== Caenorhabditis elegans SRP54-type proteins GTP-binding domain-containing protein (CELE_F38A1.8) ==

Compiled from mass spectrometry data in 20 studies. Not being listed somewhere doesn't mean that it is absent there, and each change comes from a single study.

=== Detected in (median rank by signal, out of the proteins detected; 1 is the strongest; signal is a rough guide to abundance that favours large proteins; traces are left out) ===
- whole animal  rank 1000 of 5000 (3 studies, 840 to 1000)
- young adult  rank 1200 of 5200 (2 studies, 1100 to 1200)
- intestine  rank 860 of 2100 (1 study)
- whole organism  rank 1400 of 4100 (6 studies, 1000 to 1600)
- gonad  rank 1300 of 2700 (1 study)
- larva  rank 1500 of 3300 (1 study)
- whole body  rank 2000 of 5100 (4 studies, 1400 to 2300)
- dauer larva  rank 1600 of 3100 (1 study)
- adult worm  rank 1300 of 2100 (1 study)

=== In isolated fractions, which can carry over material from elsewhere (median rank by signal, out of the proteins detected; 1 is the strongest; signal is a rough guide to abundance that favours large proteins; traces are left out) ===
- whole animal, insoluble fraction  rank 1100 of 3900 (1 study)

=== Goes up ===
- added Sip1 vs no added chaperone, in insoluble fraction of lysate from non-synchronized hsp-17 deletion Caenorhabditis elegans heated at 37 °C: 4.4× (n=4)

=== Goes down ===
- adult day 10 vs adult day 1, in single whole adult Caenorhabditis elegans worms: 1.5× (n=10)
- adult day 5 vs adult day 1, in single whole adult Caenorhabditis elegans worms: 1.5× (n=11)

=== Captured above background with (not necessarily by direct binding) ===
- Sip1 pull-down vs pre-immune serum control, at 20 °C, in antiserum co-immunoprecipitations from lysate of mixed-stage Caenorhabditis elegans worms: 2.8× (n=3)
- Hsp16.2 pull-down vs pre-immune serum control, at 20 °C, in antiserum co-immunoprecipitations from lysate of mixed-stage Caenorhabditis elegans worms: 3.2× (n=3)
- Sip1 pull-down vs pre-immune serum control, at 37 °C, in antiserum co-immunoprecipitations from lysate of mixed-stage Caenorhabditis elegans worms: 3.3× (n=3)
- Hsp16.2 pull-down vs pre-immune serum control, at 37 °C, in antiserum co-immunoprecipitations from lysate of mixed-stage Caenorhabditis elegans worms: 2.7× (n=3)

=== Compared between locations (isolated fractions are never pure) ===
- gonad vs intestine, single-worm tissue, in Caenorhabditis elegans: 34× lower (n=6)
- gonad vs intestine, tissue pooled from five worms, in Caenorhabditis elegans: 7.4× lower (n=4)
- gonad vs intestine, in Caenorhabditis elegans: 4.4× lower (n=3)